Pseudomonas putida cbcV – Choline / betaine / carnitine ABC transporter-ATP binding subunit

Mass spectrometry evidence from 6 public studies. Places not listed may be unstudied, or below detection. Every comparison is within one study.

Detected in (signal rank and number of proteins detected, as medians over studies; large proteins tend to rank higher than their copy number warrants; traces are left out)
- cultured cells [#1000 of 2400 (6 studies, 850 to 1600)]

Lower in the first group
- L-malate added to D-alanine vs D-alanine alone, in engineered Pseudomonas putida KT2440 strain grown in M9 minimal medium: 6.3-fold (n=3)
- p-coumarate added to D-alanine and L-malate vs D-alanine and L-malate alone, in engineered Pseudomonas putida KT2440 strain grown in M9 minimal medium: 2.6-fold (n=3)
- isoprenol vs no isoprenol, in Pseudomonas putida KT2440 strain HGL0496 cultured in M9 glucose medium: 7.6-fold (n=3)
- isoprenol vs no isoprenol, in Pseudomonas putida KT2440 strain HGL0500 cultured in M9 glucose medium: 9.1-fold (n=3)
- isoprenol vs no isoprenol, in Pseudomonas putida KT2440 strain HGL0638 cultured in M9 glucose medium: 7.4-fold (n=3)
- isoprenol vs no isoprenol, in Pseudomonas putida KT2440 strain HGL0640 cultured in M9 glucose medium: 8.2-fold (n=3)